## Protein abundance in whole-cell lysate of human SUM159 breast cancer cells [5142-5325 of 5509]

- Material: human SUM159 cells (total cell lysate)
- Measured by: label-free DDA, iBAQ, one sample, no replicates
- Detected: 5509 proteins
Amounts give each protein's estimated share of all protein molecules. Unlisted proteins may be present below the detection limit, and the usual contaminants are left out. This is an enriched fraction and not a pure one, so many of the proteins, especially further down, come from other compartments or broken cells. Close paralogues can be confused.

- QNG1 (Queuosine 5'-phosphate N-glycosylase/hydrolase) [Q5T6V5]: 1.1 ppm
- MYCBP2 (E3 ubiquitin-protein ligase MYCBP2) [O75592]: 1.1 ppm, annotated in: nucleus and cell projection
- ANK3 (Ankyrin-3) [Q12955]: 1.1 ppm, annotated in: cytoplasm and cytoskeleton
- CNTNAP1 (Contactin-associated protein 1) [P78357]: 1.1 ppm, annotated in: membrane and cell junction
- ARPP19 (cAMP-regulated phosphoprotein 19) [P56211]: 1.1 ppm, annotated in: cytoplasm
- ZNF800 (Zinc finger protein 800) [Q2TB10]: 1.1 ppm, annotated in: nucleus
- HSCB (Iron-sulfur cluster co-chaperone protein HscB) [Q8IWL3]: 1.1 ppm, annotated in: cytoplasm and mitochondrion
- PAPSS2 (Bifunctional 3'-phosphoadenosine 5'-phosphosulfate synthase 2) [O95340]: 1.1 ppm
- DOCK9 (Dedicator of cytokinesis protein 9) [Q9BZ29]: 1.1 ppm, annotated in: endomembrane system
- ZFC3H1 (Zinc finger C3H1 domain-containing protein) [O60293]: 1.1 ppm, annotated in: nucleus
- RXRA (Retinoic acid receptor RXR-alpha) [P19793]: 1.1 ppm, annotated in: nucleus and cytoplasm
- ITSN1 (Intersectin-1) [Q15811]: 1.1 ppm, annotated in: endomembrane system and synapse
- PLEKHF2 (Pleckstrin homology domain-containing family F member 2) [Q9H8W4]: 1.1 ppm, annotated in: early endosome membrane and endoplasmic reticulum
- CAMKK1 (Calcium/calmodulin-dependent protein kinase kinase 1) [Q8N5S9]: 1.1 ppm, annotated in: cytoplasm and nucleus
- GAREM1/GAREM2 (GRB2-associated and regulator of MAPK protein 1) [Q9H706]: 1.1 ppm
- NCOA3 (Nuclear receptor coactivator 3) [Q9Y6Q9]: 1.1 ppm, annotated in: cytoplasm and nucleus
- AFTPH (Aftiphilin) [Q6ULP2]: 1.1 ppm, annotated in: cytoplasm and perinuclear region
- RBKS (Ribokinase) [Q9H477]: 1.1 ppm, annotated in: cytoplasm and nucleus
- SH2D5 (SH2 domain-containing protein 5) [Q6ZV89]: 1.1 ppm, annotated in: postsynaptic density
- ZBTB40 (Zinc finger and BTB domain-containing protein 40) [Q9NUA8]: 1.1 ppm, annotated in: nucleus
- SUGP1 (SURP and G-patch domain-containing protein 1) [Q8IWZ8]: 1.1 ppm, annotated in: nucleus
- AKAP10 (A-kinase anchor protein 10, mitochondrial) [O43572]: 1.1 ppm, annotated in: mitochondrion and membrane
- LDLR (Low-density lipoprotein receptor) [P01130]: 1.1 ppm, annotated in: cell membrane and membrane
- DHRSX (Polyprenol dehydrogenase) [Q8N5I4]: 1.1 ppm, annotated in: lipid droplet and secreted
- USP12 (Ubiquitin carboxyl-terminal hydrolase 12) [O75317]: 1.1 ppm, annotated in: nucleus and cytoplasm
- LZTR1 (Leucine-zipper-like transcriptional regulator 1) [Q8N653]: 1.1 ppm, annotated in: endomembrane system and recycling endosome
- H2AX (Histone H2AX) [P16104]: 1.1 ppm, annotated in: nucleus and chromosome
- LRRC25 (Leucine-rich repeat-containing protein 25) [Q8N386]: 1.1 ppm, annotated in: membrane and cytoplasm
- FGD3 (FYVE, RhoGEF and PH domain-containing protein 3) [Q5JSP0]: 1.1 ppm, annotated in: cytoplasm and cytoskeleton
- SAP130 (Histone deacetylase complex subunit SAP130) [Q9H0E3]: 1 ppm, annotated in: nucleus
- ATG2A (Autophagy-related protein 2 homolog A) [Q2TAZ0]: 1 ppm, annotated in: preautophagosomal structure membrane and lipid droplet
- ZMYM2 (Zinc finger MYM-type protein 2) [Q9UBW7]: 1 ppm, annotated in: nucleus
- CTTNBP2 (Cortactin-binding protein 2) [Q8WZ74]: 1 ppm, annotated in: cytoplasm and cell cortex
- PLPP6 (Polyisoprenoid diphosphate/phosphate phosphohydrolase PLPP6) [Q8IY26]: 1 ppm, annotated in: endoplasmic reticulum and nucleus
- TEX2 (Testis-expressed protein 2) [Q8IWB9]: 1 ppm, annotated in: endoplasmic reticulum and nucleus
- TBC1D8B (TBC1 domain family member 8B) [Q0IIM8]: 1 ppm, annotated in: cytoplasm and cytosol
- ZZEF1 (Zinc finger ZZ-type and EF-hand domain-containing protein 1) [O43149]: 1 ppm
- STRIP1 (Striatin-interacting protein 1) [Q5VSL9]: 1 ppm, annotated in: cytoplasm
- DENND4C (DENN domain-containing protein 4C) [Q5VZ89]: 1 ppm, annotated in: cytoplasmic vesicle membrane and cell membrane
- MIF4GD (MIF4G domain-containing protein) [A9UHW6]: 1 ppm, annotated in: cytoplasm and nucleus
- RARS2 (Probable arginine--tRNA ligase, mitochondrial) [Q5T160]: 1 ppm, annotated in: mitochondrion
- NFXL1 (NF-X1-type zinc finger protein NFXL1) [Q6ZNB6]: 1 ppm, annotated in: membrane
- ZKSCAN7/ZNF892/ZNF286A (Zinc finger protein with KRAB and SCAN domains 7) [Q9P0L1]: 0.99 ppm, annotated in: nucleus
- BRD8 (Bromodomain-containing protein 8) [Q9H0E9]: 0.98 ppm, annotated in: nucleus
- PPM1L (Protein phosphatase 1L) [Q5SGD2]: 0.98 ppm, annotated in: membrane
- ATR (Serine/threonine-protein kinase ATR) [Q13535]: 0.98 ppm, annotated in: nucleus and chromosome
- ALG9 (Alpha-1,2-mannosyltransferase ALG9) [Q9H6U8]: 0.98 ppm, annotated in: endoplasmic reticulum
- RASA2 (Ras GTPase-activating protein 2) [Q15283]: 0.98 ppm, annotated in: cytoplasm and perinuclear region
- ZNF516 (Zinc finger protein 516) [Q92618]: 0.97 ppm, annotated in: nucleus
- PIK3CA (Phosphatidylinositol 4,5-bisphosphate 3-kinase catalytic subunit alpha isoform) [P42336]: 0.97 ppm
- ISG20L2 (Interferon-stimulated 20 kDa exonuclease-like 2) [Q9H9L3]: 0.97 ppm, annotated in: nucleus and nucleolus
- PIKFYVE (1-phosphatidylinositol 3-phosphate 5-kinase) [Q9Y2I7]: 0.97 ppm, annotated in: endosome membrane and early endosome membrane
- ZNF462 (Zinc finger protein 462) [Q96JM2]: 0.97 ppm, annotated in: nucleus
- SLC5A3 (Sodium/myo-inositol cotransporter) [P53794]: 0.96 ppm, annotated in: apical cell membrane and basolateral cell membrane
- GTSE1 (G2 and S phase-expressed protein 1) [Q9NYZ3]: 0.96 ppm, annotated in: cytoplasm and cytoskeleton
- NEK1 (Serine/threonine-protein kinase Nek1) [Q96PY6]: 0.96 ppm, annotated in: nucleus and cytoplasm
- AP1G2 (AP-1 complex subunit gamma-like 2) [O75843]: 0.95 ppm, annotated in: Golgi and cytoplasmic vesicle membrane
- ST3GAL1 (CMP-N-acetylneuraminate-beta-galactosamide-alpha-2,3-sialyltransferase 1) [Q11201]: 0.95 ppm, annotated in: Golgi and secreted
- PHKB (Phosphorylase b kinase regulatory subunit beta) [Q93100]: 0.94 ppm, annotated in: cell membrane
- KMT2A (Histone-lysine N-methyltransferase 2A) [Q03164]: 0.94 ppm, annotated in: nucleus
- RMND5A (E3 ubiquitin-protein transferase RMND5A) [Q9H871]: 0.94 ppm, annotated in: nucleus and nucleoplasm
- STAG1 (Cohesin subunit SA-1) [Q8WVM7]: 0.94 ppm, annotated in: nucleus and chromosome
- SMG1 (Serine/threonine-protein kinase SMG1) [Q96Q15]: 0.94 ppm, annotated in: nucleus and cytoplasm
- TBC1D2B (TBC1 domain family member 2B) [Q9UPU7]: 0.93 ppm, annotated in: early endosome
- MME (Neprilysin) [P08473]: 0.93 ppm, annotated in: cell membrane
- ZNF512B (Zinc finger protein 512B) [Q96KM6]: 0.93 ppm, annotated in: nucleus
- RAI1 (Retinoic acid-induced protein 1) [Q7Z5J4]: 0.92 ppm, annotated in: cytoplasm and nucleus
- JADE3 (Protein Jade-3) [Q92613]: 0.92 ppm
- DICER1 (Endoribonuclease Dicer) [Q9UPY3]: 0.92 ppm, annotated in: cytoplasm and perinuclear region
- FANCE (Fanconi anemia group E protein) [Q9HB96]: 0.92 ppm, annotated in: nucleus
- CLIP2 (CAP-Gly domain-containing linker protein 2) [Q9UDT6]: 0.92 ppm, annotated in: cytoplasm and cytoskeleton
- ANKS1A (Ankyrin repeat and SAM domain-containing protein 1A) [Q92625]: 0.92 ppm, annotated in: cytoplasm and cell projection
- TBC1D23 (TBC1 domain family member 23) [Q9NUY8]: 0.92 ppm, annotated in: Golgi and cytoplasmic vesicle
- RAPGEF6 (Rap guanine nucleotide exchange factor 6) [Q8TEU7]: 0.91 ppm, annotated in: cytoplasm and cell membrane
- ALDH4A1 (Delta-1-pyrroline-5-carboxylate dehydrogenase, mitochondrial) [P30038]: 0.9 ppm, annotated in: mitochondrion
- MACO1 (Macoilin) [Q8N5G2]: 0.9 ppm, annotated in: nucleus and cell projection
- RALBP1 (RalA-binding protein 1) [Q15311]: 0.9 ppm, annotated in: cell membrane and cytoplasm
- RASAL2 (Ras GTPase-activating protein nGAP) [Q9UJF2]: 0.9 ppm
- GLMP (Glycosylated lysosomal membrane protein) [Q8WWB7]: 0.89 ppm, annotated in: lysosome
- HERC1 (Probable E3 ubiquitin-protein ligase HERC1) [Q15751]: 0.89 ppm, annotated in: membrane and cytoplasm
- PRMT9 (Protein arginine N-methyltransferase 9) [Q6P2P2]: 0.88 ppm, annotated in: cytoplasm
- LRCH4 (Leucine-rich repeat and calponin homology domain-containing protein 4) [O75427]: 0.88 ppm, annotated in: cell membrane
- KLHL11 (Kelch-like protein 11) [Q9NVR0]: 0.88 ppm
- PTPRA (Receptor-type tyrosine-protein phosphatase alpha) [P18433]: 0.87 ppm, annotated in: cell membrane and cell junction
- BRD7 (Bromodomain-containing protein 7) [Q9NPI1]: 0.87 ppm, annotated in: nucleus and chromosome
- ESCO2 (N-acetyltransferase ESCO2) [Q56NI9]: 0.86 ppm, annotated in: nucleus and chromosome
- NF1 (Neurofibromin) [P21359]: 0.86 ppm, annotated in: nucleus and nucleolus
- TRIM65 (E3 ubiquitin-protein ligase TRIM65) [Q6PJ69]: 0.86 ppm, annotated in: cytoplasm
- KDM6A (Histone demethylase UTY) [A0A087X248]: 0.86 ppm
- CNNM4 (Metal transporter CNNM4) [Q6P4Q7]: 0.86 ppm, annotated in: cell membrane
- VARS2 (Valine--tRNA ligase, mitochondrial) [B7ZL25]: 0.85 ppm
- KATNB1 (Katanin p80 WD40 repeat-containing subunit B1) [Q9BVA0]: 0.84 ppm, annotated in: cytoplasm and cytoskeleton
- TASOR2 (Protein TASOR 2) [Q5VWN6]: 0.84 ppm
- LCMT1 (Leucine carboxyl methyltransferase 1) [Q9UIC8]: 0.84 ppm
- RFWD3 (E3 ubiquitin-protein ligase RFWD3) [Q6PCD5]: 0.83 ppm, annotated in: nucleus and pml body
- NCOA7 (Nuclear receptor coactivator 7) [Q8NI08]: 0.83 ppm, annotated in: nucleus
- MAN1A2 (Mannosyl-oligosaccharide 1,2-alpha-mannosidase IB) [O60476]: 0.83 ppm, annotated in: Golgi
- RBM33 (RNA-binding protein 33) [Q96EV2]: 0.83 ppm, annotated in: nucleus and cytoplasm
- DNAJB14 (DnaJ homolog subfamily B member 14) [Q8TBM8]: 0.83 ppm, annotated in: endoplasmic reticulum and nucleus
- VEZF1 (Vascular endothelial zinc finger 1) [Q14119]: 0.83 ppm, annotated in: nucleus
- DDX11L8/DDX12P/DDX11 (Putative ATP-dependent DNA helicase DDX11-like protein 8) [A8MPP1]: 0.83 ppm, annotated in: nucleus and nucleolus
- ZNFX1 (NFX1-type zinc finger-containing protein 1) [Q9P2E3]: 0.83 ppm, annotated in: mitochondrion and cytoplasm
- AKAP9 (A-kinase anchor protein 9) [Q99996]: 0.83 ppm, annotated in: Golgi and cytoplasm
- AKAP11 (A-kinase anchor protein 11) [Q9UKA4]: 0.83 ppm, annotated in: cytoplasm and cytoskeleton
- AP4E1 (AP-4 complex subunit epsilon-1) [Q9UPM8]: 0.82 ppm, annotated in: Golgi
- TLN2 (Talin-2) [Q9Y4G6]: 0.82 ppm, annotated in: cytoplasm and cell junction
- PLEKHM2 (Pleckstrin homology domain-containing family M member 2) [Q8IWE5]: 0.82 ppm, annotated in: cytoplasm and lysosome
- IP6K1 (Inositol hexakisphosphate kinase 1) [Q92551]: 0.82 ppm, annotated in: cytoplasm and nucleus
- DVL1P1/DVL1 (Putative segment polarity protein dishevelled homolog DVL1P1) [P54792]: 0.82 ppm, annotated in: cytoplasm
- BCR (Breakpoint cluster region protein) [P11274]: 0.82 ppm, annotated in: postsynaptic density and cell projection
- SNX30 (Sorting nexin-30) [Q5VWJ9]: 0.82 ppm, annotated in: early endosome membrane
- TBXAS1 (Thromboxane-A synthase) [P24557]: 0.81 ppm, annotated in: endoplasmic reticulum
- SMC6 (Structural maintenance of chromosomes protein 6) [Q96SB8]: 0.81 ppm, annotated in: nucleus and chromosome
- GDAP2 (Ganglioside-induced differentiation-associated protein 2) [Q9NXN4]: 0.81 ppm
- GGCX (Vitamin K-dependent gamma-carboxylase) [P38435]: 0.81 ppm, annotated in: endoplasmic reticulum
- PTPRK (Receptor-type tyrosine-protein phosphatase kappa) [Q15262]: 0.81 ppm, annotated in: cell junction and adherens junction
- DOP1B (Protein DOP1B) [Q9Y3R5]: 0.8 ppm, annotated in: early endosome membrane and Golgi
- AFF4 (AF4/FMR2 family member 4) [Q9UHB7]: 0.8 ppm, annotated in: nucleus and chromosome
- SCFD2 (Sec1 family domain-containing protein 2) [Q8WU76]: 0.8 ppm
- XIRP2 (Xin actin-binding repeat-containing protein 2) [A4UGR9]: 0.8 ppm, annotated in: cell junction
- EPHB4 (Ephrin type-B receptor 4) [P54760]: 0.8 ppm, annotated in: cell membrane
- TPST2 (Protein-tyrosine sulfotransferase 2) [O60704]: 0.79 ppm, annotated in: Golgi
- CSNK1G3/CSNK1G1/CSNK1G2 (Casein kinase I isoform gamma-3) [Q9Y6M4]: 0.79 ppm, annotated in: cytoplasm
- STAT2 (Signal transducer and activator of transcription 2) [P52630]: 0.79 ppm, annotated in: cytoplasm and nucleus
- IBTK (Inhibitor of Bruton tyrosine kinase) [Q9P2D0]: 0.79 ppm, annotated in: cytoplasm and membrane
- ANKRD13D (Ankyrin repeat domain-containing protein 13D) [Q6ZTN6]: 0.79 ppm, annotated in: cell membrane and late endosome
- LRRC8A (Volume-regulated anion channel subunit LRRC8A) [Q8IWT6]: 0.79 ppm, annotated in: cell membrane and lysosome
- CRELD1 (Protein disulfide isomerase CRELD1) [Q96HD1]: 0.78 ppm, annotated in: membrane
- SSH3 (Protein phosphatase Slingshot homolog 3) [Q8TE77]: 0.78 ppm, annotated in: cytoplasm and cytoskeleton
- OPTN (Optineurin) [Q96CV9]: 0.78 ppm, annotated in: cytoplasm and perinuclear region
- KCTD10 (BTB/POZ domain-containing adapter for CUL3-mediated RhoA degradation protein 3) [Q9H3F6]: 0.78 ppm, annotated in: nucleus
- GGA2 (ADP-ribosylation factor-binding protein GGA2) [Q9UJY4]: 0.78 ppm, annotated in: Golgi and endosome membrane
- ANGEL2 (Protein angel homolog 2) [Q5VTE6]: 0.78 ppm
- BARD1 (BRCA1-associated RING domain protein 1) [Q99728]: 0.78 ppm, annotated in: nucleus
- SPTA1 (Spectrin alpha chain, erythrocytic 1) [P02549]: 0.77 ppm, annotated in: cytoplasm and cytoskeleton
- TXNDC11 (Thioredoxin domain-containing protein 11) [Q6PKC3]: 0.77 ppm, annotated in: endoplasmic reticulum
- MED12 (Mediator of RNA polymerase II transcription subunit 12) [Q93074]: 0.77 ppm, annotated in: nucleus
- RC3H1/RC3H2 (Roquin-1) [Q5TC82]: 0.77 ppm, annotated in: cytoplasm and p-body
- LIMK1 (LIM domain kinase 1) [P53667]: 0.76 ppm, annotated in: cytoplasm and nucleus
- DYRK1A (Dual specificity tyrosine-phosphorylation-regulated kinase 1A) [Q13627]: 0.76 ppm, annotated in: nucleus
- SDE2 (Splicing regulator SDE2) [Q6IQ49]: 0.76 ppm, annotated in: nucleus and cytoplasm
- TRIM32 (E3 ubiquitin-protein ligase TRIM32) [Q13049]: 0.76 ppm, annotated in: cytoplasm and mitochondrion
- GDE1 (Glycerophosphodiester phosphodiesterase 1) [Q9NZC3]: 0.76 ppm, annotated in: cell membrane and cytoplasmic vesicle membrane
- ABCC2 (ATP-binding cassette sub-family C member 2) [Q92887]: 0.76 ppm, annotated in: apical cell membrane
- SPDL1 (Protein Spindly) [Q96EA4]: 0.76 ppm, annotated in: cytoplasm and cytoskeleton
- PRDM10 (PR domain zinc finger protein 10) [Q9NQV6]: 0.76 ppm, annotated in: nucleus
- DGKZ (Diacylglycerol kinase zeta) [Q13574]: 0.76 ppm, annotated in: nucleus and cytoplasm
- ASAP1 (Arf-GAP with SH3 domain, ANK repeat and PH domain-containing protein 1) [Q9ULH1]: 0.75 ppm, annotated in: cytoplasm and membrane
- ABCC3 (ATP-binding cassette sub-family C member 3) [O15438]: 0.75 ppm, annotated in: basolateral cell membrane and basal cell membrane
- INSR (Insulin receptor) [P06213]: 0.75 ppm, annotated in: cell membrane and late endosome
- OSBPL10 (Oxysterol-binding protein-related protein 10) [Q9BXB5]: 0.75 ppm, annotated in: cytoplasm and cytoskeleton
- PARS2 (Probable proline--tRNA ligase, mitochondrial) [Q7L3T8]: 0.74 ppm, annotated in: mitochondrion
- TTC39B (Tetratricopeptide repeat protein 39B) [Q5VTQ0]: 0.74 ppm
- ZSWIM8 (Zinc finger SWIM domain-containing protein 8) [A7E2V4]: 0.74 ppm, annotated in: cytoplasm and cytosol
- INTS12 (Integrator complex subunit 12) [Q96CB8]: 0.73 ppm, annotated in: nucleus
- VPS37A (Vacuolar protein sorting-associated protein 37A) [Q8NEZ2]: 0.73 ppm, annotated in: late endosome membrane and nucleus
- KNL1 (Outer kinetochore KNL1 complex subunit KNL1) [Q8NG31]: 0.73 ppm, annotated in: nucleus and chromosome
- NUDT18 (8-oxo-dGDP phosphatase NUDT18) [Q6ZVK8]: 0.73 ppm
- GHDC (GH3 domain-containing protein) [Q8N2G8]: 0.73 ppm, annotated in: endoplasmic reticulum and nucleus
- DIAPH3 (Protein diaphanous homolog 3) [Q9NSV4]: 0.73 ppm, annotated in: cytoplasm and nucleus
- RASSF4 (Ras association domain-containing protein 4) [Q9H2L5]: 0.73 ppm
- PAN2 (PAN2-PAN3 deadenylation complex catalytic subunit PAN2) [Q504Q3]: 0.73 ppm, annotated in: cytoplasm and p-body
- PLEKHG3 (Pleckstrin homology domain-containing family G member 3) [A1L390]: 0.73 ppm, annotated in: cytoplasm and cytoskeleton
- PSEN1 (Presenilin-1) [P49768]: 0.72 ppm, annotated in: endoplasmic reticulum and Golgi
- WDR62 (WD repeat-containing protein 62) [O43379]: 0.72 ppm, annotated in: nucleus and cytoplasm
- PIGO (GPI ethanolamine phosphate transferase 3, catalytic subunit) [Q8TEQ8]: 0.72 ppm, annotated in: endoplasmic reticulum
- PLD2 (Phospholipase D2) [O14939]: 0.71 ppm, annotated in: cell membrane
- DMXL1 (DmX-like protein 1) [Q9Y485]: 0.71 ppm
- ADNP2 (Activity-dependent neuroprotector homeobox protein 2) [Q6IQ32]: 0.71 ppm, annotated in: nucleus
- ZFYVE16 (Zinc finger FYVE domain-containing protein 16) [Q7Z3T8]: 0.71 ppm, annotated in: cytoplasm and early endosome membrane
- SOS1 (Son of sevenless homolog 1) [Q07889]: 0.71 ppm
- PRAM1 (PML-RARA-regulated adapter molecule 1) [Q96QH2]: 0.7 ppm
- TMEM87B (Transmembrane protein 87B) [Q96K49]: 0.7 ppm, annotated in: Golgi
- PAFAH2 (Platelet-activating factor acetylhydrolase 2, cytoplasmic) [Q99487]: 0.7 ppm, annotated in: cytoplasm and membrane
- UBAP1 (Ubiquitin-associated protein 1) [Q9NZ09]: 0.7 ppm, annotated in: cytoplasm and cytosol
- KIF3A (Kinesin-like protein KIF3A) [Q9Y496]: 0.7 ppm, annotated in: cytoplasm and cytoskeleton
- AMOTL2 (Angiomotin-like protein 2) [Q9Y2J4]: 0.69 ppm, annotated in: recycling endosome and cytoplasm
- MCOLN1 (Mucolipin-1) [Q9GZU1]: 0.69 ppm, annotated in: late endosome membrane and lysosome
- KSR1 (Kinase suppressor of Ras 1) [Q8IVT5]: 0.69 ppm, annotated in: cytoplasm and membrane
- PRKACB (cAMP-dependent protein kinase catalytic subunit beta) [P22694]: 0.68 ppm, annotated in: cytoplasm and cell membrane
- RAB30 (Ras-related protein Rab-30) [Q15771]: 0.68 ppm, annotated in: membrane and Golgi
- MIEF1 (Mitochondrial dynamics protein MIEF1) [Q9NQG6]: 0.68 ppm, annotated in: mitochondrion
- DNTTIP1 (Deoxynucleotidyltransferase terminal-interacting protein 1) [Q9H147]: 0.67 ppm, annotated in: nucleus
- CDC42BPA (Serine/threonine-protein kinase MRCK alpha) [Q5VT25]: 0.67 ppm, annotated in: cytoplasm and cell projection